Sus scrofa NTPCR nucleoside-triphosphatase, cancer-related

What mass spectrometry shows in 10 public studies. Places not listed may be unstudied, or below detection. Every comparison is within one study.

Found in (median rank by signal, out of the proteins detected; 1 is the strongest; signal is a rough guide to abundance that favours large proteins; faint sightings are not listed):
* granulosa cells — rank 1200 of 4300 (1 study)
* pancreas — rank 2000 of 6500 (2 studies, 1500 to 2400)
* pancreatic ductal organoids — rank 2400 of 8300 (1 study)
* skeletal muscle — rank 1600 of 3000 (1 study)
* liver — rank 2600 of 5600 (1 study)
* right ventricle — rank 2800 of 5000 (1 study)
* lung — rank 3200 of 6100 (1 study)
* anterior pituitary cells — rank 3300 of 6400 (1 study)
* left ventricle — rank 2900 of 5000 (1 study)
* left atrium — rank 3100 of 5200 (1 study)
* longissimus dorsi muscle — rank 3100 of 5100 (1 study)
* right atrium — rank 3400 of 5200 (1 study)

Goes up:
* 6 months vs 0 months old, large-body Lijiang pigs [longissimus dorsi muscle of large-body Lijiang pigs]: 1.5x (n=3)

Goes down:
* Duchenne muscular dystrophy model (DMD exon 52 deletion) vs wild type [skeletal muscle (tibialis cranialis) of 3.5-month-old pigs]: 1.7x (n=3)